== Mus musculus Small ribosomal subunit protein uS13 (Rps18) [P62270] (entries 1 to 292 of 585) ==

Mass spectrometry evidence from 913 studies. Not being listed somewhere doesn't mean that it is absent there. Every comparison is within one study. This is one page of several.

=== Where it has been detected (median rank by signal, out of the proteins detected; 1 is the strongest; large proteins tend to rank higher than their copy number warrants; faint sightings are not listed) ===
- MEF cells | no. 28 of 5100 (1 study)
- BMA3.1A7 cells | no. 35 of 5500 (1 study)
- neuroblastoma tumor | no. 54 of 8200 (2 studies, 53 to 55)
- pancreatic epithelial cells | no. 51 of 5400 (1 study)
- cardiac outflow tract | no. 57 of 6200 (1 study)
- Paneth cells (Mus musculus with Salmonella enterica) | no. 55 of 4600 (1 study)
- hepatoma cells | no. 76 of 8600 (1 study)
- bone marrow inflammatory monocytes | no. 71 of 6700 (1 study)
- Paneth cells | no. 59 of 4600 (1 study)
- spinal cord macrophages | no. 84 of 8400 (1 study)
- cytotoxic T cells | no. 76 of 6600 (5 studies, 67 to 210)
- thymus | no. 83 of 7800 (3 studies, 45 to 200)
- C2C12 cells | no. 74 of 6100 (2 studies, 54 to 93)
- CD8+ T cells | no. 79 of 6500 (15 studies, middle half 57 to 190)
- primary myoblasts | no. 72 of 5000 (2 studies, 31 to 110)
- peritoneal macrophages | no. 85 of 6800 (1 study)
- cancer-associated fibroblasts | no. 77 of 5500 (1 study)
- pluripotent stem cells | no. 87 of 7000 (1 study)
- hematopoietic progenitor cells | no. 85 of 6600 (1 study)
- blood progenitor cells | no. 96 of 8300 (1 study)
- head | no. 81 of 5800 (1 study)
- cultured microglia | no. 90 of 7000 (1 study)
- Hepa 1-6 cells | no. 84 of 6100 (2 studies, 69 to 100)
- liver-recruited macrophages | no. 74 of 4600 (1 study)
- CLU177 cells | no. 71 of 4100 (1 study)
- immortalized bone marrow-derived macrophages | no. 74 of 4400 (5 studies, 59 to 210)
- T-cell blasts | no. 74 of 4100 (1 study)
- activated B cells | no. 100 of 7800 (2 studies, 60 to 140)
- naive CD8+ T cells | no. 80 of 4700 (2 studies, 77 to 83)
- BV-2 cells | no. 91 of 6000 (5 studies, 24 to 120)
- embryonic stem cells | no. 84 of 5000 (25 studies, middle half 51 to 120)
- T cells | no. 88 of 5100 (4 studies, 62 to 220)
- LM3 cells | no. 97 of 5800 (1 study)
- forebrain excitatory neurons | no. 88 of 4700 (1 study)
- tail tendon | no. 64 of 2300 (1 study)
- paw skin | no. 110 of 6900 (2 studies, 100 to 120)
- Hoxb8 progenitor cells | no. 94 of 4800 (1 study)
- intestinal organoids | no. 94 of 4600 (3 studies, 47 to 170)
- Pfa1 embryonic fibroblasts | no. 61 of 1900 (1 study)
- gastruloids | no. 99 of 5000 (1 study)
- tenocytes | no. 110 of 6200 (1 study)
- cortical projection neurons | no. 53 of 1400 (1 study)
- embryonic fibroblasts | no. 98 of 4800 (26 studies, middle half 51 to 190)
- Neuro-2a cells | no. 100 of 5200 (4 studies, 79 to 110)
- preCFU-E bone marrow progenitors | no. 94 of 4400 (1 study)
- dorsal root ganglion | no. 130 of 7900 (3 studies, 73 to 1400)
- mIMCD-3 cells | no. 100 of 5100 (2 studies, 78 to 120)
- leukemia stem cells | no. 110 of 6100 (2 studies, 110 to 120)
- calvarial osteoblasts | no. 100 of 4800 (1 study)
- muscle stem cells | no. 110 of 5900 (2 studies, 60 to 160)
- fetal liver HSPCs | no. 90 of 3800 (1 study)
- activated CD4+ T cells | no. 100 of 4600 (2 studies, 90 to 110)
- CGR8 cells | no. 120 of 6000 (1 study)
- forearm bone | no. 120 of 6400 (1 study)
- RAW264.7 cells | no. 100 of 4900 (5 studies, 39 to 140)
- naive CD4+ T cells | no. 94 of 3800 (3 studies, 49 to 460)
- peritoneal exudate cells | no. 100 of 4700 (1 study)
- J774A.1 cells | no. 86 of 3200 (2 studies, 63 to 110)
- kidney glomerulus | no. 140 of 8800 (1 study)
- AML12 cells | no. 110 of 5600 (2 studies, 66 to 160)
- kidney medullary cells | no. 100 of 4200 (1 study)
- pelvis | no. 120 of 6100 (1 study)
- colon (Mus musculus with Citrobacter rodentium) | no. 110 of 4700 (1 study)
- spleen | no. 130 of 6300 (12 studies, middle half 88 to 200)
- EpH4 cells | no. 70 of 1800 (1 study)
- small cell lung cancer cells | no. 130 of 5700 (1 study)
- IMG microglial cells | no. 150 of 7700 (2 studies, 140 to 150)
- calvaria | no. 110 of 4600 (1 study)
- CD4+ T cells | no. 130 of 6100 (9 studies, middle half 130 to 310)
- stomach | no. 150 of 7700 (3 studies, 97 to 180)
- retinal progenitor cells | no. 120 of 4700 (1 study)
- C2C12 myotubes | no. 110 of 3700 (4 studies, 37 to 230)
- embryo | no. 130 of 5400 (2 studies, 59 to 200)
- neocortex | no. 130 of 5100 (1 study)
- intestinal epithelial cells | no. 150 of 7300 (1 study)
- mast cells | no. 140 of 6600 (1 study)
- Ba/F3 cells | no. 130 of 4900 (3 studies, 60 to 180)
- jejunum | no. 120 of 4500 (4 studies, 31 to 380)
- RAW264.7 cells (Mus musculus with Streptococcus suis) | no. 98 of 2800 (1 study)
- NIH-3T3 cells | no. 120 of 4100 (10 studies, middle half 96 to 180)
- bone marrow | no. 100 of 2600 (5 studies, 45 to 190)
- prostate | no. 110 of 3100 (2 studies, 86 to 130)
- immortalized macrophages | no. 120 of 3400 (2 studies, 99 to 140)
- lineage-negative bone marrow cells | no. 130 of 4000 (1 study)
- MPC3 cells | no. 100 of 2500 (1 study)
- hippocampal neurons | no. 170 of 7300 (2 studies, 79 to 270)
- γδT17 cells | no. 160 of 6100 (1 study)
- bone marrow monocytes | no. 130 of 4100 (1 study)
- Th2 cells | no. 180 of 7200 (1 study)
- MutuDC cells | no. 170 of 6400 (1 study)
- blastocyst | no. 140 of 4200 (5 studies, 78 to 490)
- alveolar macrophages | no. 140 of 4000 (1 study)
- mammary tumor cells | no. 120 of 2800 (2 studies, 33 to 200)
- back skin | no. 130 of 3600 (1 study)
- peritoneal mast cells | no. 150 of 4700 (1 study)
- induced regulatory T cells | no. 140 of 3800 (1 study)
- osteoclasts | no. 130 of 3400 (1 study)
- bEnd.3 cells | no. 160 of 5300 (2 studies, 31 to 290)
- splenic red pulp macrophages | no. 180 of 6400 (1 study)
- fibroblasts | no. 160 of 4800 (1 study)
- AML cells | no. 170 of 5600 (1 study)
- cardiac endothelial cells | no. 110 of 2100 (1 study)
- preMegE bone marrow progenitors | no. 150 of 4200 (1 study)
- pancreatic cancer cells | no. 200 of 7100 (1 study)
- distal colon | no. 180 of 6000 (1 study)
- glomeruli | no. 240 of 9700 (1 study)
- natural killer cells | no. 160 of 4600 (1 study)
- ovary | no. 200 of 6900 (2 studies, 140 to 260)
- small intestine epithelium | no. 160 of 4200 (2 studies, 82 to 240)
- granulosa cells | no. 140 of 3200 (1 study)
- large intestine | no. 210 of 7300 (1 study)
- preosteoclasts | no. 190 of 5600 (1 study)
- pancreatic islets | no. 190 of 5700 (6 studies, 15 to 390)
- microglia | no. 190 of 5600 (10 studies, middle half 140 to 240)
- ileum (Mus musculus with Schistosoma mansoni) | no. 86 of 1100 (1 study)
- GT1-7 cells | no. 160 of 3700 (1 study)
- Pfa1 cells | no. 170 of 4100 (1 study)
- proximal colon | no. 210 of 5900 (1 study)
- inhibitory forebrain neurons | no. 170 of 3800 (1 study)
- neural stem cells | no. 170 of 3600 (4 studies, 40 to 830)
- lung tumor-derived cells | no. 120 of 1800 (1 study)
- skin | no. 140 of 2600 (3 studies, 68 to 600)
- marginal zone B cells | no. 200 of 4900 (1 study)
- bone marrow pro/pre-B cells | no. 180 of 4200 (1 study)
- splenic marginal zone B cells | no. 200 of 4900 (1 study)
- cortical neurons | no. 200 of 4900 (9 studies, middle half 140 to 420)
- blood myeloid cells | no. 220 of 6000 (1 study)
- pancreas | no. 90 of 960 (5 studies, 22 to 120)
- Th17 cells | no. 200 of 4600 (2 studies, 110 to 290)
- neural progenitor cells | no. 140 of 2400 (3 studies, 32 to 160)
- cortical cultures (Mus musculus with Human alphaherpesvirus 1) | no. 190 of 4100 (1 study)
- small intestine | no. 220 of 5200 (3 studies, 160 to 270)
- spleen B cells | no. 230 of 5900 (2 studies, 190 to 270)
- Y1 cells | no. 180 of 3400 (1 study)
- spermatogonia | no. 240 of 5900 (2 studies, 200 to 270)
- gonadal white adipocytes | no. 270 of 7600 (1 study)
- abscess interface (Mus musculus with Staphylococcus aureus) | no. 150 of 2200 (1 study)
- glomerulus | no. 200 of 4200 (5 studies, 18 to 640)
- spinal cord stem cell cultures | no. 220 of 4900 (1 study)
- spermatocytes | no. 280 of 7000 (1 study)
- pericytes | no. 240 of 5000 (1 study)
- testis | no. 260 of 5500 (8 studies, middle half 160 to 360)
- LSK hematopoietic stem and progenitor cells | no. 140 of 1500 (1 study)
- kidney tubules | no. 280 of 6100 (2 studies, 230 to 320)
- kidney abscess (Mus musculus with Staphylococcus aureus) | no. 160 of 2100 (1 study)
- oocytes and preimplantation embryos | no. 180 of 2600 (1 study)
- J774A.1 cells (Mus musculus with Mycobacterium smegmatis) | no. 76 of 430 (1 study)
- pancreatic cancer organoids | no. 260 of 5100 (1 study)
- lens | no. 200 of 3100 (2 studies, 160 to 250)
- thoracic aorta | no. 330 of 7900 (1 study)
- ileum | no. 150 of 1600 (3 studies, 86 to 740)
- bone marrow-derived dendritic cells (Mus musculus with Murine coronavirus) | no. 190 of 2600 (1 study)
- oocytes | no. 170 of 2000 (8 studies, middle half 130 to 280)
- Hoxb8-derived macrophages | no. 250 of 4300 (1 study)
- primary hepatocytes | no. 270 of 4900 (2 studies, 130 to 410)
- cortical cultures | no. 200 of 2700 (2 studies, 180 to 220)
- TtT/GF cells | no. 180 of 2000 (1 study)
- lymph node T cells | no. 330 of 7000 (1 study)
- cecal submucosal edema | no. 180 of 2100 (1 study)
- colon | no. 230 of 3300 (12 studies, middle half 130 to 340)
- round spermatids | no. 320 of 6100 (2 studies, 260 to 380)
- right ventricle | no. 290 of 4900 (3 studies, 280 to 510)
- lung tumor | no. 290 of 5000 (2 studies, 280 to 290)
- adipose tissue | no. 330 of 6500 (1 study)
- activated T cells | no. 200 of 2300 (1 study)
- bone marrow-derived macrophages (Mus musculus with Mycobacterium avium) | no. 190 of 2100 (1 study)
- hippocampal CA pyramidal cell layer | no. 260 of 3800 (1 study)
- podocytes | no. 250 of 3500 (1 study)
- liver | no. 280 of 4400 (92 studies, middle half 200 to 590)
- intestinal dendritic cells | no. 100 of 580 (1 study)
- embryonic cerebral cortex | no. 340 of 6200 (2 studies, 260 to 420)
- bone marrow-derived macrophages | no. 260 of 3600 (13 studies, middle half 98 to 580)
- morula | no. 220 of 2400 (4 studies, 180 to 1500)
- 3T3-L1 adipocytes | no. 240 of 3000 (1 study)
- intestine | no. 350 of 6000 (4 studies, 150 to 980)
- mini-oocytes | no. 350 of 6000 (1 study)
- forepaw | no. 270 of 3500 (1 study)
- mesangial cells | no. 270 of 3500 (1 study)
- pre-B cells | no. 250 of 3000 (2 studies, 87 to 420)
- sublingual gland | no. 300 of 3900 (1 study)
- subcutaneous white adipose tissue | no. 380 of 6100 (3 studies, 230 to 550)
- hematopoietic stem cells | no. 190 of 1500 (3 studies, 63 to 230)
- muscle-tendon junction | no. 280 of 3400 (1 study)
- femur | no. 310 of 3700 (2 studies, 110 to 500)
- late 1-cell embryo | no. 370 of 5200 (2 studies, 300 to 440)
- skin fibroblasts | no. 370 of 5400 (1 study)
- glomerular endothelial cells | no. 320 of 4000 (1 study)
- circle of Willis | no. 320 of 4000 (1 study)
- reprogrammed hepatocytes | no. 320 of 3800 (1 study)
- gonadal adipose tissue | no. 410 of 6400 (1 study)
- periodontal ligament | no. 120 of 500 (1 study)
- B cells | no. 400 of 6000 (3 studies, 270 to 1200)
- B16 cells | no. 390 of 5600 (1 study)
- cortical GFP-negative cells | no. 330 of 3900 (2 studies, 290 to 370)
- cecum | no. 340 of 4200 (1 study)
- Purkinje cells | no. 270 of 2600 (1 study)
- dorsal root ganglion macrophages | no. 230 of 1900 (1 study)
- MII oocytes | no. 380 of 5200 (3 studies, 270 to 920)
- colonic mucus | no. 210 of 1500 (1 study)
- submandibular gland | no. 330 of 3900 (1 study)
- dentate gyrus granule cell layer | no. 330 of 3700 (1 study)
- kidney (Mus musculus with Mouse kidney parvovirus) | no. 250 of 2100 (1 study)
- C2C12 myoblasts | no. 230 of 1700 (1 study)
- splenic CD4+ T cells | no. 230 of 1700 (1 study)
- back skin dermis | no. 240 of 1900 (1 study)
- B16-F10 cells | no. 490 of 7400 (1 study)
- right atrium | no. 420 of 5500 (2 studies, 250 to 600)
- LLC cells | no. 430 of 5500 (1 study)
- left atrium | no. 420 of 5300 (2 studies, 260 to 590)
- brain endothelial cells | no. 360 of 3700 (6 studies, 110 to 500)
- brown adipose tissue | no. 390 of 4300 (11 studies, middle half 360 to 530)
- bone marrow-derived dendritic cells | no. 320 of 2900 (2 studies, 220 to 420)
- cornea | no. 190 of 1000 (2 studies, 150 to 230)
- Hoxb8-derived neutrophils | no. 380 of 3900 (1 study)
- humerus | no. 95 of 240 (1 study)
- neural retina | no. 480 of 6200 (2 studies, 220 to 740)
- spinal cord neural stem cells | no. 450 of 5400 (1 study)
- midbrain | no. 440 of 5100 (1 study)
- cardiomyocytes | no. 460 of 5500 (3 studies, 340 to 770)
- RIL-175 cells | no. 280 of 1900 (1 study)
- muscle satellite cells | no. 330 of 2700 (1 study)
- tendon | no. 310 of 2300 (3 studies, 140 to 400)
- colon epithelium (Mus musculus with Citrobacter rodentium) | no. 510 of 6300 (1 study)
- bone marrow neutrophils | no. 400 of 3700 (4 studies, 140 to 540)
- cerebellum | no. 400 of 3600 (11 studies, middle half 300 to 510)
- colon crypt stem cells | no. 260 of 1600 (1 study)
- lung | no. 470 of 5000 (21 studies, middle half 270 to 720)
- E0771 cells | no. 520 of 6000 (1 study)
- tibialis anterior muscle | no. 300 of 2000 (3 studies, 170 to 460)
- left ventricle | no. 470 of 4800 (5 studies, 270 to 800)
- hippocampal graft (Homo sapiens with Mus musculus) | no. 590 of 7600 (1 study)
- Hoxb8-FL cells | no. 340 of 2600 (1 study)
- sciatic nerve | no. 500 of 5500 (6 studies, 270 to 1600)
- iKras PDAC cells | no. 490 of 5100 (1 study)
- PMJ2-R cells | no. 130 of 370 (1 study)
- intestinal juice | no. 130 of 360 (1 study)
- skeletal muscle | no. 400 of 3200 (16 studies, middle half 280 to 570)
- kidney | no. 480 of 4600 (26 studies, middle half 360 to 710)
- lens fiber cells | no. 340 of 2400 (1 study)
- lymph node fibroblastic reticular cells | no. 370 of 2800 (1 study)
- lung adenocarcinoma cells | no. 530 of 5500 (1 study)
- ear dermis | no. 320 of 2000 (1 study)
- N9 microglia | no. 570 of 6300 (1 study)
- cerebral microvessels | no. 350 of 2300 (1 study)
- colon absorptive progenitor cells | no. 290 of 1600 (1 study)
- MH22a cells | no. 580 of 6300 (1 study)
- sperm | no. 470 of 4200 (3 studies, 420 to 1600)
- late 2-cell embryo | no. 530 of 5200 (2 studies, 420 to 640)
- MC3T3 cells | no. 160 of 480 (1 study)
- embryo head | no. 640 of 7400 (1 study)
- pulmonary artery smooth muscle cells | no. 360 of 2200 (1 study)
- colon enterocytes | no. 290 of 1500 (1 study)
- germinal vesicle oocytes | no. 470 of 3800 (2 studies, 300 to 640)
- activated splenocytes | no. 540 of 5000 (1 study)
- hepatocytes | no. 560 of 5300 (4 studies, 210 to 1200)
- bone marrow myeloid cells | no. 140 of 300 (1 study)
- retina | no. 480 of 3800 (14 studies, middle half 280 to 540)
- alveolar type 2 cells | no. 480 of 3700 (1 study)
- MIN6 cells | no. 590 of 5600 (2 studies, 97 to 1100)
- orthotopic ovarian tumor | no. 240 of 930 (1 study)
- brainstem | no. 570 of 5000 (2 studies, 140 to 990)
- hippocampal slice culture | no. 340 of 1800 (1 study)
- bone marrow stromal cells | no. 230 of 800 (1 study)
- subcutaneous adipose tissue | no. 640 of 6200 (2 studies, 410 to 880)
- metaphase II oocytes | no. 330 of 1600 (1 study)
- frontal cortex | no. 610 of 5400 (2 studies, 510 to 720)
- NCU10K cells | no. 500 of 3600 (1 study)
- type II pneumocytes | no. 340 of 1600 (1 study)
- epididymal white adipose tissue | no. 580 of 4600 (4 studies, 310 to 840)
- suprachiasmatic nucleus | no. 330 of 1500 (1 study)
- skeletal muscle fibers | no. 350 of 1700 (2 studies, 280 to 420)
- gastrocnemius muscle | no. 480 of 3100 (6 studies, 410 to 640)
- gastric epithelial cells | no. 580 of 4400 (1 study)
- cornea (Mus musculus with Homo sapiens) | no. 250 of 830 (1 study)
- aortic root | no. 430 of 2400 (1 study)
- cortical neurons (Mus musculus with West Nile virus) | no. 610 of 4800 (1 study)
- heart | no. 520 of 3500 (32 studies, middle half 420 to 660)
- hippocampus | no. 580 of 4100 (45 studies, middle half 470 to 1000)
- embryonic heart ventricle | no. 200 of 500 (1 study)
- NSC-34 cells | no. 750 of 6300 (1 study)
- visceral adipose tissue | no. 750 of 6300 (2 studies, 400 to 1100)
- spinal cord | no. 540 of 3300 (5 studies, 160 to 870)
- spleen T cells | no. 550 of 3300 (1 study)
- colon secretory progenitor cells | no. 320 of 1100 (1 study)
- full-grown oocytes | no. 540 of 3200 (2 studies, 480 to 600)
- ML-1 cells | no. 800 of 7000 (1 study)
- triceps brachii muscle | no. 430 of 2000 (1 study)
- cortical thymic epithelial cells | no. 530 of 2900 (1 study)
- astrocytes | no. 820 of 6800 (2 studies, 460 to 1200)
- cortical astrocytes | no. 620 of 3900 (2 studies, 370 to 870)
- heart infarct border zone | no. 540 of 2900 (1 study)
- colon epithelial cells | no. 690 of 4700 (5 studies, 80 to 960)